## PP_3651 (Sensor histidine kinase/response regulator) in Pseudomonas putida

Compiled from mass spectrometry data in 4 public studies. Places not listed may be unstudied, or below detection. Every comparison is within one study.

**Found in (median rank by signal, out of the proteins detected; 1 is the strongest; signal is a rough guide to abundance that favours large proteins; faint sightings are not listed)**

* cultured cells	rank 1900 of 3700 (1 study)

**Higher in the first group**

* Pseudomonas putida KT2440 wild-type strain cultures | acetate vs glucose as carbon source | quantified only in WT acetate (n=3)
* Pseudomonas putida KT2440 engineered strain 2595 | 24 h vs 8 h in tubes | quantified only in tube 24 h (n=3)
* Pseudomonas putida KT2440 engineered strain 2595 | 48 h vs 8 h in tubes | quantified only in tube 48 h (n=3)
* Pseudomonas putida KT2440 CRISPRi strains engineered for isoprenol production | CRISPRi PP_0813+PP_0814+PP_0815 vs control strain | 3.5× (n=3)